## Targeted polar metabolites (positive-ion panel) in vehicle-treated human BT-474 breast cancer cells

BT-474 is a HER2-amplified human breast cancer cell line. The cells were treated with the DMSO vehicle for 24 h in RPMI-1640 with dialysed serum and extracted with cold 80% methanol. A targeted panel of amino acids, vitamins, acylcarnitines and cofactors was measured by HILIC tandem mass spectrometry in positive-ion mode.

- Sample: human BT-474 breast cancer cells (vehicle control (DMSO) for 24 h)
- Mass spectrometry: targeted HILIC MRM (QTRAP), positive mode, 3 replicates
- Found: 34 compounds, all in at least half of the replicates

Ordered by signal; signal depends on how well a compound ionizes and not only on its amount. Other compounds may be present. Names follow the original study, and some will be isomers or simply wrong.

| Rank | Name |
| --- | --- |
| 1 | Histidine |
| 2 | Methionine |
| 3 | Isoleucine |
| 4 | Glutamine |
| 5 | Alanine |
| 6 | Tyrosine |
| 7 | Leucine |
| 8 | Serine |
| 9 | Valine |
| 10 | CAR 2:0 |
| 11 | Tryptophan |
| 12 | NAD+ |
| 13 | Choline |
| 14 | Proline |
| 15 | Thiamine |
| 16 | Glycine |
| 17 | Threonine |
| 18 | Nicotinamide |
| 19 | Ornithine |
| 20 | Asparagine |
| 21 | Pyridoxine |
| 22 | Lysine |
| 23 | Urea |
| 24 | Biotin |
| 25 | Pantothenic acid |
| 26 | Acetyl-CoA |
| 27 | NADH |
| 28 | Folic acid |
| 29 | Citrulline |
| 30 | Myristoyl-CoA |
| 31 | Malonyl-CoA |
| 32 | CAR 18:2 |
| 33 | Cyanocobalamin |
| 34 | Adenosylcobalamin |

Amino acids dominate the signal, led by histidine, methionine, isoleucine and glutamine. Several B vitamins and related compounds (thiamine, pyridoxine, biotin, pantothenic acid, nicotinamide) are detected, as is acetylcarnitine. Targeted MRM signal differs between compounds with ionization efficiency, so ranks across compounds are approximate.